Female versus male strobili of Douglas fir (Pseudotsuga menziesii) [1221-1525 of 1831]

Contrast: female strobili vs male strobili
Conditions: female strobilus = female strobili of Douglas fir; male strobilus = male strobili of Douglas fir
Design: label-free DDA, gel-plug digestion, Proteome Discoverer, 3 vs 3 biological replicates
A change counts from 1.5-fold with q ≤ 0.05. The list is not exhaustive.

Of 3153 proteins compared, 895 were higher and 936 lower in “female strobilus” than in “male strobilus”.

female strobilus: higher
PSME_00018679-RA (70 kDa peptidyl-prolyl isomerase-like isoform X1): 2.4-fold, 3/3 agree; PSME_00000209-RA (ATP-citrate synthase beta chain protein 2): 2.4-fold, 3/3 agree; PSME_00012769-RA (2-alkenal reductase (NADP(+)-dependent)-like): 2.4-fold, 3/3 agree; PSME_00015524-RA (RNA-binding family protein): 2.4-fold, 3/3 agree; PSME_00012184-RA (kinesin-13A): 2.4-fold, 3/3 agree; PSME_00001164-RA (sucrose synthase 2): 2.4-fold, 3/3 agree; PSME_00010666-RA (Nuclear transport factor 2 family protein, putative): 2.4-fold, 3/3 agree; PSME_00043118-RA (not_annotated): 2.4-fold, 3/3 agree; PSME_00040920-RA (histone H4-like): 2.4-fold, 3/3 agree; PSME_00004165-RA (eukaryotic translation initiation factor 4G-like): 2.4-fold, 3/3 agree; PSME_00053816-RA (Nucleic acid-binding, OB-fold-like protein): 2.4-fold, 3/3 agree; PSME_00034936-RA (protein TRIGALACTOSYLDIACYLGLYCEROL 2, chloroplastic-like isoform X1): 2.4-fold, 3/3 agree; PSME_00037641-RA (expansin-A4): 2.4-fold, 3/3 agree; PSME_00010042-RA (antifungal protein ginkbilobin-2-like): 2.4-fold, 2/2 agree; PSME_00006062-RA (116 kDa U5 small nuclear ribonucleoprotein component): 2.4-fold, 3/3 agree.
PSME_00029244-RA (nucleolin): 2.4-fold, 3/3 agree; PSME_00049784-RA (light-regulated protein): 2.4-fold, 3/3 agree; PSME_00018978-RA (probable methionine--tRNA ligase): 2.4-fold, 3/3 agree; PSME_00040732-RA (probable phospholipid hydroperoxide glutathione peroxidase): 2.4-fold, 2/2 agree; PSME_00015181-RA (glutamate synthase 1): 2.4-fold, 3/3 agree; PSME_00011984-RA (40S ribosomal protein S18 isoform X1): 2.4-fold, 3/3 agree; PSME_00041793-RA (mannose-1-phosphate guanylyltransferase 1): 2.4-fold, 3/3 agree; PSME_00034436-RA (inositol-3-phosphate synthase isoform X1): 2.4-fold, 3/3 agree; PSME_00003605-RA (asparagine--tRNA ligase, cytoplasmic 1 isoform X2): 2.4-fold, 3/3 agree; PSME_00039005-RA (oxygen-evolving enhancer protein 3-2, chloroplastic-like): 2.4-fold, 3/3 agree; PSME_00008044-RA (ubiquitin carboxyl-terminal hydrolase 12 isoform X2): 2.4-fold, 3/3 agree; PSME_00032758-RA (glutathione reductase, chloroplastic): 2.3-fold, 3/3 agree; PSME_00033303-RA (Uncharacterized protein isoform 2): 2.3-fold, 3/3 agree; PSME_00004228-RA (ferredoxin-dependent glutamate synthase, chloroplastic isoform X1): 2.3-fold, 3/3 agree; PSME_00034692-RA (DEAD-box ATP-dependent RNA helicase 37-like): 2.3-fold, 3/3 agree.
PSME_00034797-RA (glycine cleavage system H protein, mitochondrial-like): 2.3-fold, 3/3 agree; PSME_00004672-RA (brefeldin A-inhibited guanine nucleotide-exchange protein 5 isoform X2): 2.3-fold, 3/3 agree; PSME_00029904-RA (bifunctional aspartate aminotransferase and glutamate/aspartate-prephenate aminotransferase-like): 2.3-fold, 3/3 agree; PSME_00015941-RA (glutathione S-transferase DHAR2-like): 2.3-fold, 3/3 agree; PSME_00018592-RA (FRIGIDA-like protein 3): 2.3-fold, 3/3 agree; PSME_00006949-RA (translational activator GCN1-like isoform X1): 2.3-fold, 3/3 agree; PSME_00029503-RA (tRNA (cytosine(34)-C(5))-methyltransferase): 2.3-fold, 3/3 agree; PSME_00045694-RA (caffeoylshikimate esterase): 2.3-fold, 3/3 agree; PSME_00036239-RA (high mobility group B protein 1-like): 2.3-fold, 3/3 agree; PSME_00027808-RA (3-dehydroquinate synthase, chloroplastic-like): 2.3-fold, 3/3 agree; PSME_00054997-RA (BAHD acyltransferase DCR): 2.3-fold, 3/3 agree; PSME_00013307-RA (translation initiation factor IF-2, chloroplastic-like): 2.3-fold, 3/3 agree; PSME_00000781-RA (DNA gyrase subunit A): 2.3-fold, 3/3 agree; PSME_00014085-RA (ribosomal protein S11 (chloroplast)): 2.3-fold, 3/3 agree; PSME_00001044-RA (topless-related protein 1 isoform X1): 2.3-fold, 3/3 agree.
PSME_00004895-RA (phosphomethylpyrimidine synthase, chloroplastic isoform X1): 2.3-fold, 3/3 agree; PSME_00029239-RA (Acid phosphatase 1 precursor, putative): 2.3-fold, 3/3 agree; PSME_00004871-RA (alpha-galactosidase 1-like isoform X1): 2.3-fold, 3/3 agree; PSME_00004227-RA (ferredoxin-dependent glutamate synthase, chloroplastic): 2.3-fold, 3/3 agree; PSME_00035355-RA (multiple organellar RNA editing factor 2, chloroplastic-like): 2.3-fold, 3/3 agree; PSME_00023019-RA (uninformative): 2.3-fold, 3/3 agree; PSME_00029838-RA (DEAD-box ATP-dependent RNA helicase 8): 2.3-fold, 3/3 agree; PSME_00021218-RA (glucan endo-1,3-beta-glucosidase 12): 2.3-fold, 3/3 agree; PSME_00030152-RA (beta-glucosidase 12-like): 2.2-fold, 3/3 agree; PSME_00029376-RA (lipoxygenase 6, chloroplastic): 2.2-fold, 3/3 agree; PSME_00028415-RA (translational activator GCN1): 2.2-fold, 3/3 agree; PSME_00005174-RA (phosphoenolpyruvate carboxykinase): 2.2-fold, 3/3 agree; PSME_00009133-RA (ATP-dependent DNA helicase 2 subunit KU80): 2.2-fold, 3/3 agree; PSME_00004073-RA (Trypsin family protein): 2.2-fold, 3/3 agree; PSME_00004521-RA (protein DCL, chloroplastic-like): 2.2-fold, 3/3 agree.
PSME_00006668-RA (nuclear pore complex protein NUP155): 2.2-fold, 3/3 agree; PSME_00034975-RA (enhanced disease susceptibility protein): 2.2-fold, 3/3 agree; PSME_00030154-RA ((+)-neomenthol dehydrogenase-like isoform X1): 2.2-fold, 3/3 agree; PSME_00026944-RA (zinc finger CCCH domain-containing protein 24): 2.2-fold, 3/3 agree; PSME_00011536-RA (26S proteasome non-ATPase regulatory subunit 7 homolog A): 2.2-fold, 3/3 agree; PSME_00037112-RA (fructose-bisphosphate aldolase class-II protein): 2.2-fold, 3/3 agree; PSME_00048060-RA (not_annotated): 2.2-fold, 3/3 agree; PSME_00031234-RA (bifunctional 3-dehydroquinate dehydratase/shikimate dehydrogenase, chloroplastic-like): 2.2-fold, 3/3 agree; PSME_00015327-RA (coatomer subunit beta'-2): 2.2-fold, 3/3 agree; PSME_00031559-RA (probable methyltransferase PMT21): 2.2-fold, 3/3 agree; PSME_00005178-RA (beta-glucosidase 44-like): 2.1-fold, 3/3 agree; PSME_00016744-RA (60S ribosomal protein L32-1): 2.1-fold, 3/3 agree; PSME_00043205-RA (piriformospora indica-insensitive protein 2): 2.1-fold, 3/3 agree; PSME_00036544-RA (Lipid transfer protein): 2.1-fold, 3/3 agree; PSME_00010657-RA (probable galactinol--sucrose galactosyltransferase 6): 2.1-fold, 3/3 agree.
PSME_00012606-RA (NAP1-related protein 2-like): 2.1-fold, 3/3 agree; PSME_00035113-RA (ELAV-like protein 1 isoform X2): 2.1-fold, 3/3 agree; PSME_00033349-RA (ribosomal protein L7Ae/L30e/S12e/Gadd45 family protein): 2.1-fold, 3/3 agree; PSME_00053443-RA (2-Cys peroxiredoxin BAS1, chloroplastic): 2.1-fold, 3/3 agree; PSME_00012066-RA (dynamin-related protein 4C-like): 2.1-fold, 3/3 agree; PSME_00020438-RA (aquaporin PIP1-3-like): 2.1-fold, 3/3 agree; PSME_00048091-RA (hydroquinone glucosyltransferase-like): 2.1-fold, 3/3 agree; PSME_00055512-RA (fibrous sheath CABYR-binding protein-like isoform X2): 2.1-fold, 3/3 agree; PSME_00028350-RA (protein TIC 100): 2.1-fold, 3/3 agree; PSME_00013095-RA (2-oxoglutarate dehydrogenase, mitochondrial): 2.1-fold, 3/3 agree; PSME_00016260-RA (chaperone protein ClpB1): 2.1-fold, 3/3 agree; PSME_00009560-RA (probable fructokinase-6, chloroplastic): 2.1-fold, 3/3 agree; PSME_00024970-RA (calcium-dependent phosphotriesterase superfamily protein): 2.1-fold, 3/3 agree; PSME_00005145-RA (ultraviolet-B receptor UVR8): 2.1-fold, 3/3 agree; PSME_00000476-RA (ATP-dependent chaperone ClpB): 2.1-fold, 3/3 agree.
PSME_00044951-RA (MLP-like protein 423): 2.1-fold, 3/3 agree; PSME_00051599-RA (not_annotated): 2.1-fold, 3/3 agree; PSME_00000658-RA (probable xyloglucan endotransglucosylase/hydrolase protein 8): 2.1-fold, 3/3 agree; PSME_00008089-RA (ribulose bisphosphate carboxylase small chain clone 512-like): 2.1-fold, 3/3 agree; PSME_00017761-RA (40S ribosomal protein S23): 2.1-fold, 3/3 agree; PSME_00000497-RA (peptidyl-prolyl cis-trans isomerase CYP38, chloroplastic): 2.1-fold, 3/3 agree; PSME_00049080-RA (peroxidase 72-like): 2.1-fold, 3/3 agree; PSME_00021291-RA (phosphoenolpyruvate carboxylase 4-like): 2.1-fold, 3/3 agree; PSME_00035785-RA (PHD finger protein ALFIN-LIKE 4): 2.1-fold, 3/3 agree; PSME_00009817-RA (replication factor C subunit 2): 2.1-fold, 3/3 agree; PSME_00003586-RA (probable phosphoribosylformylglycinamidine synthase, chloroplastic/mitochondrial): 2.1-fold, 3/3 agree; PSME_00038764-RA (uncharacterized acetyltransferase At3g50280-like): 2.1-fold, 3/3 agree; PSME_00045070-RA (GDSL esterase/lipase At4g01130): 2.1-fold, 3/3 agree; PSME_00048855-RA (methyl-CpG-binding domain-containing protein 11-like): 2-fold, 3/3 agree; PSME_00041528-RA (zeaxanthin epoxidase, chloroplastic isoform X3): 2-fold, 3/3 agree.
PSME_00027953-RA (CLP protease proteolytic subunit 2): 2-fold, 3/3 agree; PSME_00020790-RA (ATP-dependent Clp protease proteolytic subunit-related protein 3, chloroplastic): 2-fold, 3/3 agree; PSME_00045632-RA (Multimeric translocon complex in the outer envelope membrane 132): 2-fold, 3/3 agree; PSME_00023630-RA (caffeoylshikimate esterase-like isoform X1): 2-fold, 3/3 agree; PSME_00041121-RA (bifunctional aspartokinase/homoserine dehydrogenase 1, chloroplastic-like): 2-fold, 3/3 agree; PSME_00027324-RA (alanine--tRNA ligase): 2-fold, 3/3 agree; PSME_00015393-RA (coatomer subunit beta-1): 2-fold, 3/3 agree; PSME_00033571-RA (glutamate--glyoxylate aminotransferase 1): 2-fold, 3/3 agree; PSME_00015245-RA (pentatricopeptide repeat-containing protein At4g32450, mitochondrial-like): 2-fold, 3/3 agree; PSME_00001948-RA (26S protease regulatory subunit 7): 2-fold, 3/3 agree; PSME_00025154-RA (mRNA turnover protein 4 homolog): 2-fold, 3/3 agree; PSME_00023313-RA (copper chaperone for superoxide dismutase, chloroplastic isoform X1): 2-fold, 3/3 agree; PSME_00016590-RA (pantothenate kinase 2 isoform X1): 2-fold, 3/3 agree; PSME_00043581-RA (GDSL esterase/lipase At4g28780-like): 2-fold, 3/3 agree; PSME_00000198-RA (sorting nexin 1 isoform X1): 2-fold, 3/3 agree.
PSME_00017110-RA (tRNA-dihydrouridine(47) synthase): 2-fold, 3/3 agree; PSME_00010934-RA (peptidyl-prolyl cis-trans isomerase CYP40): 2-fold, 3/3 agree; PSME_00036706-RA (DEAD-box ATP-dependent RNA helicase 37-like): 2-fold, 3/3 agree; PSME_00046202-RA (histone H2A variant): 2-fold, 3/3 agree; PSME_00011004-RA (cell division protein FtsZ homolog 1, chloroplastic): 2-fold, 3/3 agree; PSME_00036384-RA (DNA-directed RNA polymerases II and V subunit 8A-like): 2-fold, 3/3 agree; PSME_00010581-RA (nardilysin): 2-fold, 3/3 agree; PSME_00006612-RA (polypyrimidine tract-binding protein homolog 3-like isoform X1): 1.9-fold, 3/3 agree; PSME_00013355-RA (threonine--tRNA ligase, mitochondrial): 1.9-fold, 3/3 agree; PSME_00055567-RA (ruvB-like 2): 1.9-fold, 3/3 agree; PSME_00015001-RA (villin-3): 1.9-fold, 3/3 agree; PSME_00039623-RA (ribulose-1,5 bisphosphate carboxylase/oxygenase large subunit N-methyltransferase, chloroplastic): 1.9-fold, 3/3 agree; PSME_00021229-RA (anthocyanidin reductase): 1.9-fold, 3/3 agree; PSME_00000864-RA (glutathione S-transferase L3-like isoform X1): 1.9-fold, 3/3 agree; PSME_00001556-RA (not_annotated): 1.9-fold, 3/3 agree.
PSME_00012560-RA (ethanolamine-phosphate cytidylyltransferase): 1.9-fold, 3/3 agree; PSME_00036597-RA (ATP-dependent Clp protease ATP-binding subunit clpA homolog CD4B, chloroplastic): 1.9-fold, 3/3 agree; PSME_00000046-RA (sucrose synthase 2): 1.9-fold, 3/3 agree; PSME_00002590-RA (4-hydroxy-tetrahydrodipicolinate synthase, chloroplastic-like): 1.9-fold, 3/3 agree; PSME_00009806-RA (zeaxanthin epoxidase, chloroplastic-like): 1.9-fold, 3/3 agree; PSME_00029871-RA (28 kDa ribonucleoprotein, chloroplastic-like): 1.9-fold, 3/3 agree; PSME_00022740-RA (ABC transporter E family member 2 isoform X1): 1.9-fold, 3/3 agree; PSME_00011378-RA (subtilisin-like protease isoform X1): 1.9-fold, 3/3 agree; PSME_00013615-RA (Endoplasmic reticulum vesicle transporter protein isoform 1): 1.9-fold, 3/3 agree; PSME_00007928-RA (presequence protease 2, chloroplastic/mitochondrial-like isoform X2): 1.9-fold, 3/3 agree; PSME_00013276-RA (Glutathione synthetase 2 isoform 1): 1.9-fold, 3/3 agree; PSME_00017817-RA (40S ribosomal protein S14): 1.9-fold, 3/3 agree; PSME_00019358-RA (allene oxide cyclase 2, chloroplastic): 1.9-fold, 3/3 agree; PSME_00042139-RA (Uncharacterized protein isoform 1): 1.9-fold, 3/3 agree; PSME_00048026-RA (protease Do-like 1, chloroplastic isoform X1): 1.9-fold, 3/3 agree.
PSME_00051235-RA (2-methyl-6-phytyl-1,4-hydroquinone methyltransferase, chloroplastic-like): 1.9-fold, 3/3 agree; PSME_00031685-RA (brefeldin A-inhibited guanine nucleotide-exchange protein 2): 1.9-fold, 3/3 agree.

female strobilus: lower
PSME_00037551-RA (citrin precursor): 2.3-fold, 3/3 agree; PSME_00002523-RA (V-type proton ATPase subunit a3): 2.3-fold, 3/3 agree; PSME_00056127-RA (acetyl-CoA carboxylase beta subunit (chloroplast)): 2.3-fold, 3/3 agree; PSME_00029245-RA (zeaxanthin epoxidase, chloroplastic-like isoform X1): 2.3-fold, 3/3 agree; PSME_00013870-RA (probable hydroxyacylglutathione hydrolase 2, chloroplast-like): 2.3-fold, 3/3 agree; PSME_00007668-RA (S-formylglutathione hydrolase): 2.2-fold, 3/3 agree; PSME_00033974-RA (probable UDP-arabinose 4-epimerase 2 isoform X1): 2.2-fold, 3/3 agree; PSME_00025180-RA (ATP synthase subunit beta vacuolar, putative): 2.2-fold, 3/3 agree; PSME_00006102-RA (alpha-galactosidase isoform X3): 2.2-fold, 3/3 agree; PSME_00006155-RA (probable Xaa-Pro aminopeptidase P): 2.2-fold, 3/3 agree; PSME_00020277-RA (ATP synthase subunit O, mitochondrial-like): 2.2-fold, 3/3 agree; PSME_00056370-RA (esterase/lipase/thioesterase family protein): 2.2-fold, 3/3 agree; PSME_00000179-RA (ADP-ribosylation factor GTPase-activating protein AGD7): 2.2-fold, 2/2 agree; PSME_00011787-RA (YTH domain-containing family protein 2): 2.2-fold, 3/3 agree; PSME_00018062-RA (ripening regulated protein DDTFR8): 2.2-fold, 3/3 agree; PSME_00005435-RA (single-stranded DNA-binding protein WHY1, chloroplastic-like isoform X2): 2.2-fold, 3/3 agree; PSME_00017712-RA (peroxisomal fatty acid beta-oxidation multifunctional protein AIM1): 2.2-fold, 3/3 agree; PSME_00030056-RA (luminal-binding protein 5): 2.2-fold, 3/3 agree; PSME_00054486-RA (glutathione S-transferase U17): 2.2-fold, 2/2 agree; PSME_00005905-RA (serine carboxypeptidase-like protein): 2.2-fold, 3/3 agree; PSME_00014875-RA (stress responsive A/B barrel domain protein): 2.2-fold, 3/3 agree; PSME_00012389-RA (phosphomannomutase-like isoform X2): 2.2-fold, 3/3 agree; PSME_00001215-RA (casein kinase II subunit alpha-like isoform X2): 2.2-fold, 3/3 agree; PSME_00005642-RA (probable phospholipid hydroperoxide glutathione peroxidase): 2.2-fold, 2/2 agree; PSME_00025090-RA (probable L-ascorbate peroxidase 4-like): 2.1-fold, 3/3 agree; PSME_00010347-RA (COP9 signalosome complex subunit 5b-like): 2.1-fold, 3/3 agree; PSME_00035817-RA (ras GTPase-activating protein-binding protein 1): 2.1-fold, 3/3 agree; PSME_00004599-RA (alanine--glyoxylate aminotransferase 2 homolog 1, mitochondrial): 2.1-fold, 3/3 agree; PSME_00025967-RA (calreticulin-like): 2.1-fold, 3/3 agree.
PSME_00022277-RA (2-oxoglutarate (2OG) and Fe(II)-dependent oxygenase superfamily protei): 2.1-fold, 3/3 agree; PSME_00037603-RA (probable ADP-ribosylation factor GTPase-activating protein AGD8): 2.1-fold, 3/3 agree; PSME_00000181-RA (26S proteasome AAA-ATPase subunit family protein): 2.1-fold, 3/3 agree; PSME_00013198-RA (probable inactive serine/threonine-protein kinase scy1): 2.1-fold, 3/3 agree; PSME_00003087-RA: 2.1-fold, 3/3 agree; PSME_00004838-RA (vacuolar ATP synthase subunit C, putative): 2.1-fold, 3/3 agree; PSME_00027753-RA (dihydroorotase, mitochondrial-like isoform X1): 2.1-fold, 3/3 agree; PSME_00044646-RA: 2.1-fold, 3/3 agree; PSME_00019283-RA (phosphoglucomutase, chloroplastic-like isoform X1): 2.1-fold, 3/3 agree; PSME_00026766-RA (RNA demethylase ALKBH5-like): 2.1-fold, 2/2 agree; PSME_00022814-RA (indole-3-glycerol phosphate synthase, chloroplastic): 2.1-fold, 3/3 agree; PSME_00010876-RA (probable prolyl 4-hydroxylase 4): 2.1-fold, 3/3 agree; PSME_00040080-RA (protein ELC-like): 2.1-fold, 3/3 agree; PSME_00019526-RA (selenium-binding protein 1): 2.1-fold, 3/3 agree; PSME_00017025-RA (Non-specific phospholipase C6): 2.1-fold, 3/3 agree; PSME_00010917-RA (soluble starch synthase 1, chloroplastic/amyloplastic): 2.1-fold, 3/3 agree; PSME_00048815-RA (DNA-directed RNA polymerases II, IV and V subunit 3): 2.1-fold, 3/3 agree; PSME_00005939-RA (calnexin homolog): 2.1-fold, 3/3 agree; PSME_00026488-RA (Alpha-amylase isozyme 2A): 2.1-fold, 3/3 agree; PSME_00031061-RA (outer envelope pore protein 37, chloroplastic): 2.1-fold, 3/3 agree; PSME_00038259-RA (SAM50-like protein SPAC17C9.06): 2.1-fold, 3/3 agree; PSME_00006340-RA (Nucleic acid-binding, OB-fold-like protein): 2.1-fold, 3/3 agree; PSME_00046118-RA (LOW QUALITY PROTEIN: poly(rC)-binding protein 4): 2.1-fold, 3/3 agree; PSME_00006683-RA (caffeic acid 3-O-methyltransferase): 2.1-fold, 3/3 agree; PSME_00003830-RA: 2.1-fold, 3/3 agree; PSME_00014829-RA (isocitrate dehydrogenase): 2.1-fold, 3/3 agree; PSME_00031401-RA (probable quinone oxidoreductase): 2.1-fold, 3/3 agree; PSME_00026942-RA (pyruvate kinase isozyme A, chloroplastic): 2.1-fold, 3/3 agree; PSME_00001542-RA (ADP-glucose phosphorylase): 2.1-fold, 3/3 agree.
PSME_00015950-RA (serine/threonine-protein kinase 16): 2.1-fold, 2/2 agree; PSME_00049036-RA (probable methyltransferase PMT3): 2-fold, 3/3 agree; PSME_00034007-RA (tetraspanin-3): 2-fold, 3/3 agree; PSME_00023444-RA (peptidase family protein): 2-fold, 3/3 agree; PSME_00005367-RA (gamma carbonic anhydrase 1, mitochondrial-like): 2-fold, 3/3 agree; PSME_00004341-RA (11-beta-hydroxysteroid dehydrogenase 1B): 2-fold, 3/3 agree; PSME_00010571-RA (tubulin alpha chain): 2-fold, 3/3 agree; PSME_00004177-RA (V-type proton ATPase catalytic subunit A): 2-fold, 3/3 agree; PSME_00003477-RA (probable protein phosphatase 2C 76): 2-fold, 3/3 agree; PSME_00017555-RA (SNF1-related protein kinase regulatory subunit gamma-1-like): 2-fold, 3/3 agree; PSME_00034311-RA (glucan endo-1,3-beta-glucosidase 11-like isoform X1): 2-fold, 3/3 agree; PSME_00036403-RA (long chain acyl-CoA synthetase 9, chloroplastic-like): 2-fold, 3/3 agree; PSME_00008482-RA (3-oxoacyl-synthase III): 2-fold, 3/3 agree; PSME_00032882-RA (bifunctional riboflavin kinase/FMN phosphatase): 2-fold, 3/3 agree; PSME_00026861-RA (pectinesterase-like): 2-fold, 3/3 agree; PSME_00011716-RA (phenylalanine ammonia-lyase): 2-fold, 3/3 agree; PSME_00043197-RA (ras-related protein RABA5c-like): 2-fold, 3/3 agree; PSME_00009233-RA (superoxide dismutase): 2-fold, 3/3 agree; PSME_00009680-RA (probable trans-2-enoyl-CoA reductase, mitochondrial): 2-fold, 3/3 agree; PSME_00003206-RA (pre-mRNA-processing factor 39): 2-fold, 3/3 agree; PSME_00005064-RA (protein disulfide isomerase-like 2-3): 2-fold, 3/3 agree; PSME_00025844-RA (DNA repair protein reca, putative): 2-fold, 3/3 agree; PSME_00011989-RA (histone deacetylase HDT2-like): 2-fold, 3/3 agree; PSME_00017412-RA (26S proteasome non-ATPase regulatory subunit 9 isoform X1): 2-fold, 3/3 agree; PSME_00011991-RA (actin-like): 2-fold, 3/3 agree; PSME_00010903-RA (luminal-binding protein): 2-fold, 3/3 agree; PSME_00005065-RA (protein disulfide isomerase-like 2-3): 2-fold, 3/3 agree; PSME_00019645-RA (BSD domain-containing protein, putative isoform 1): 2-fold, 3/3 agree; PSME_00032929-RA (cytosolic Fe-S cluster assembly factor NBP35): 2-fold, 3/3 agree.
PSME_00025310-RA (LOW QUALITY PROTEIN: CLPTM1-like membrane protein cnrB): 2-fold, 3/3 agree; PSME_00055106-RA: 1.9-fold, 3/3 agree; PSME_00005380-RA (lysM domain-containing GPI-anchored protein 2-like): 1.9-fold, 3/3 agree; PSME_00007239-RA (ubiquitin-conjugating enzyme 25, E2-like protein): 1.9-fold, 3/3 agree; PSME_00004104-RA (GTP-binding protein YPTM2): 1.9-fold, 3/3 agree; PSME_00000791-RA (putative oxidoreductase C1F5.03c): 1.9-fold, 3/3 agree; PSME_00055102-RA (probable S-adenosylmethionine-dependent methyltransferase At5g38100): 1.9-fold, 3/3 agree; PSME_00003829-RA: 1.9-fold, 3/3 agree; PSME_00019617-RA (adipocyte plasma membrane-associated protein-like): 1.9-fold, 3/3 agree; PSME_00034275-RA (dnaJ protein P58IPK homolog): 1.9-fold, 3/3 agree; PSME_00023768-RA: 1.9-fold, 3/3 agree; PSME_00029229-RA (Calcium-binding EF-hand family protein): 1.9-fold, 3/3 agree; PSME_00002450-RA (heterogeneous nuclear ribonucleoprotein 1): 1.9-fold, 3/3 agree; PSME_00010812-RA (endoplasmin homolog): 1.9-fold, 3/3 agree; PSME_00044853-RA (1-aminocyclopropane-1-carboxylate oxidase 5): 1.9-fold, 3/3 agree; PSME_00010289-RA (succinate dehydrogenase): 1.9-fold, 3/3 agree; PSME_00024151-RA (malate dehydrogenase, glyoxysomal-like isoform X1): 1.9-fold, 3/3 agree; PSME_00020165-RA (SCY1-like protein 2): 1.9-fold, 3/3 agree; PSME_00008320-RA (probable pectinesterase/pectinesterase inhibitor 51): 1.9-fold, 3/3 agree; PSME_00011569-RA (ubiquitin thioesterase otubain-like): 1.9-fold, 3/3 agree; PSME_00007391-RA (gamma carbonic anhydrase-like 1, mitochondrial): 1.9-fold, 3/3 agree; PSME_00008156-RA (Long chain acyl-CoA synthetase 7): 1.9-fold, 2/2 agree; PSME_00005491-RA (ubiquitin carboxyl-terminal hydrolase 6): 1.9-fold, 3/3 agree; PSME_00013351-RA (chaperonin 60 subunit beta 2, chloroplastic isoform X2): 1.9-fold, 3/3 agree; PSME_00021429-RA (dihydroxy-acid dehydratase, chloroplastic): 1.9-fold, 3/3 agree; PSME_00005757-RA (3-ketoacyl-CoA reductase 1 isoform 1): 1.9-fold, 3/3 agree; PSME_00005464-RA (peroxiredoxin-2B-like): 1.9-fold, 3/3 agree; PSME_00035372-RA (ATP sulfurylase 2): 1.9-fold, 3/3 agree; PSME_00022411-RA (not_annotated): 1.9-fold, 3/3 agree.
PSME_00002466-RA (acetylornithine deacetylase-like): 1.9-fold, 3/3 agree; PSME_00020981-RA (fumarate hydratase 1, mitochondrial): 1.9-fold, 3/3 agree; PSME_00013572-RA (BAG family molecular chaperone regulator 1): 1.9-fold, 3/3 agree; PSME_00009972-RA (glyceraldehyde-3-phosphate dehydrogenase, cytosolic): 1.9-fold, 3/3 agree; PSME_00016703-RA (ran-binding protein 1 homolog b): 1.9-fold, 3/3 agree; PSME_00025749-RA (proliferation-associated protein 2G4 isoform X1): 1.9-fold, 3/3 agree; PSME_00013306-RA (translation initiation factor IF-2, chloroplastic isoform X1): 1.8-fold, 3/3 agree; PSME_00052990-RA (mitochondrial import receptor subunit TOM20-like): 1.8-fold, 3/3 agree; PSME_00039587-RA (ALG-2 interacting protein X): 1.8-fold, 3/3 agree; PSME_00038464-RA (ER membrane protein complex subunit 8/9 homolog): 1.8-fold, 3/3 agree; PSME_00044328-RA (14-3-3-like protein): 1.8-fold, 3/3 agree; PSME_00020297-RA (acid phosphatase, putative): 1.8-fold, 3/3 agree; PSME_00045596-RA (reticulocalbin-1): 1.8-fold, 3/3 agree; PSME_00001833-RA (Rab2/RabB-family small GTPase): 1.8-fold, 3/3 agree; PSME_00044960-RA (4-hydroxyphenylpyruvate dioxygenase): 1.8-fold, 3/3 agree; PSME_00005113-RA (Peroxidase 5): 1.8-fold, 3/3 agree; PSME_00039689-RA (malate dehydrogenase): 1.8-fold, 3/3 agree; PSME_00023621-RA (microtubule-associated protein TORTIFOLIA1-like): 1.8-fold, 3/3 agree; PSME_00010402-RA (serine carboxypeptidase-like 42): 1.8-fold, 3/3 agree; PSME_00001649-RA (vesicle-fusing ATPase-like isoform X1): 1.8-fold, 3/3 agree; PSME_00025231-RA (actin): 1.8-fold, 3/3 agree; PSME_00044683-RA (ran-binding protein 10-like isoform X2): 1.8-fold, 3/3 agree; PSME_00044321-RA (isoflavone reductase-like protein): 1.8-fold, 3/3 agree; PSME_00034549-RA (nicastrin): 1.8-fold, 3/3 agree; PSME_00006965-RA (Actin-like ATPase superfamily protein isoform 1): 1.8-fold, 3/3 agree; PSME_00013311-RA (RAB GTPase homolog B1C): 1.8-fold, 3/3 agree; PSME_00023024-RA (protein BOBBER 1): 1.8-fold, 3/3 agree; PSME_00007892-RA (3-hydroxyisobutyryl-CoA hydrolase-like protein 3, mitochondrial): 1.8-fold, 3/3 agree; PSME_00026655-RA (ERAD-associated E3 ubiquitin-protein ligase component HRD3A): 1.8-fold, 3/3 agree.
PSME_00039551-RA (putative clathrin assembly protein At2g25430): 1.8-fold, 3/3 agree; PSME_00030956-RA (cytosolic isocitrate dehydrogenase): 1.8-fold, 3/3 agree; PSME_00056101-RA (mitochondrial import inner membrane translocase subunit TIM17-2-like): 1.8-fold, 3/3 agree; PSME_00040148-RA (pyridoxal biosynthesis protein PDX1.3): 1.8-fold, 3/3 agree; PSME_00001496-RA (cyclase-associated protein 1): 1.8-fold, 3/3 agree; PSME_00047213-RA (cell division cycle protein 48 homolog): 1.8-fold, 3/3 agree; PSME_00016010-RA (phosphoserine aminotransferase 1, chloroplastic-like): 1.8-fold, 3/3 agree; PSME_00007302-RA (In2-1 protein): 1.8-fold, 3/3 agree.